**Klebsiella pneumoniae spy – Periplasmic protein**

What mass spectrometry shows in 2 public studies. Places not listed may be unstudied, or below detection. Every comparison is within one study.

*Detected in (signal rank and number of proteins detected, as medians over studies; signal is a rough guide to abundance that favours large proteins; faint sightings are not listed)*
* cultured cells — no. 860 of 1900 (2 studies, 630 to 1100)

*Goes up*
* resistant vs sensitive strain, both grown with 5.8 µmol/L PaDBS1R1 — PaDBS1R1-resistant Klebsiella pneumoniae grown in LB medium vs PaDBS1R1-sensitive Klebsiella pneumoniae grown in LB medium — 9.5× (n=3)

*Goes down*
* PaDBS1R1 (5.8 µmol/L) vs untreated, in sensitive strain — PaDBS1R1-sensitive Klebsiella pneumoniae grown in LB medium — 1.7× (n=3)